Trypanosoma cruzi C4B63_6g256 (2-oxoglutarate dehydrogenase, E2 component, dihydrolipoamide s)

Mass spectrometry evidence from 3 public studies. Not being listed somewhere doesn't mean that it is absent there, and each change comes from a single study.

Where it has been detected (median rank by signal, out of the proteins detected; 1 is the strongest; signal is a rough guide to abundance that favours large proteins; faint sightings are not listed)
trypomastigotes [#280 of 2300 (1 study)]

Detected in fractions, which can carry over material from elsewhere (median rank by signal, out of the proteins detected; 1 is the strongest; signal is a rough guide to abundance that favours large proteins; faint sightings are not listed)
cultured cells, soluble fraction [#400 of 2000 (1 study)]

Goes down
cell-derived trypomastigotes vs epimastigotes, in Trypanosoma cruzi Sylvio X10 cell culture-derived trypomastigotes from infected H9-C2 cardiomyocyte cultures vs Trypanosoma cruzi Sylvio X10 epimastigotes from axenic culture: 1.8-fold (n=4)